# Caenorhabditis elegans F25B5.6 (Putative folylpolyglutamate synthase)

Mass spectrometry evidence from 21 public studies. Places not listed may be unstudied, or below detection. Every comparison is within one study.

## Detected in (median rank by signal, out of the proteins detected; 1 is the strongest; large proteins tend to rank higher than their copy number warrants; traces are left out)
* L4 larva  #1200 of 6000 (1 study)
* whole animal  #1400 of 5000 (3 studies, 1400 to 2500)
* larva  #1600 of 3300 (1 study)
* young adult  #2000 of 5200 (2 studies, 1600 to 2500)
* whole body  #2000 of 5200 (5 studies, 1000 to 4000)
* dauer larva  #1700 of 3100 (1 study)
* adult worm  #1400 of 2100 (1 study)
* whole organism  #2300 of 4500 (5 studies, 2000 to 3500)
* gravid adult  #2000 of 3400 (1 study)

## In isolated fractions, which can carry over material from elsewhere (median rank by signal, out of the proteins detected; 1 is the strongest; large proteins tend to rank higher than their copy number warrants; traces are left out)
* whole-animal lysate, soluble fraction  #1000 of 4000 (1 study)

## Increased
* insoluble fraction of lysate from non-synchronized hsp-17 deletion Caenorhabditis elegans heated at 37 °C; added Sip1 vs no added chaperone: 3.1-fold (n=4)

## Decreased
* single whole adult Caenorhabditis elegans worms; adult day 10 vs adult day 1: 2.5-fold (n=10)
* single whole adult Caenorhabditis elegans worms; adult day 5 vs adult day 1: 1.5-fold (n=11)
* single whole adult Caenorhabditis elegans worms; adult day 10 vs adult day 5: 1.6-fold (n=10)
* whole Caenorhabditis elegans worms; ufd-3 mutant vs wild type: 1.8-fold (n=3)
* soluble fraction of lysate from non-synchronized hsp-17 deletion Caenorhabditis elegans heated at 37 °C; added Sip1 vs no added chaperone: 1.6-fold (n=4)
* whole adult C. elegans worms; day 5 vs day 1 of adulthood, wild type: 1.8-fold (n=4)

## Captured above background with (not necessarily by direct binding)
* TurboID proximity-labelling pull-downs from adult Caenorhabditis elegans; TurboID::NPP-14 pull-down vs TurboID::PIE-1 3'UTR control: 2.5-fold (n=3)